hipA (Serine/threonine-protein kinase toxin HipA) in Escherichia coli

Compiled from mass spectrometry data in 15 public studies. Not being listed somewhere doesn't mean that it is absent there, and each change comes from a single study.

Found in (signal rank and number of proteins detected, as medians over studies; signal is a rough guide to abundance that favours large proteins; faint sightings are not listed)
- cultured cells | #1200 of 2200 (12 studies, middle half 920 to 1500)
- biofilm | #1700 of 2500 (1 study)

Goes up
- Escherichia coli K-12 DH5α cells grown in M9LB medium | early stationary phase vs exponential phase | 2.4× (n=3)

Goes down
- Escherichia coli K-12 DH5α cells grown in M9LB medium | exponential phase vs lag phase | 1.4× (n=3)
- engineered formatotrophic Escherichia coli K4 strains | K4M* strain vs K4e parental strain | 5.1× (n=3)